**PA14_21440 (Putative HIT family protein), Pseudomonas aeruginosa**

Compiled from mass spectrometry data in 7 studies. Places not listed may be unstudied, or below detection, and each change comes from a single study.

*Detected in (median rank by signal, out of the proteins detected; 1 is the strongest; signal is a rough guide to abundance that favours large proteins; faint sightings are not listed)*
* cultured cells	no. 850 of 2400 (6 studies, 480 to 1400)
* pellicle biofilm	no. 1100 of 1800 (1 study)

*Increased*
* nutrient-replete growth vs 48 h nitrogen starvation [Pseudomonas aeruginosa UCBPP-PA14 cells in MOPS minimal medium]: 1.6× (n=4)

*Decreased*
* 6 h vs 1 h of growth [Pseudomonas aeruginosa PA14 liquid cultures]: 1.6× (n=4)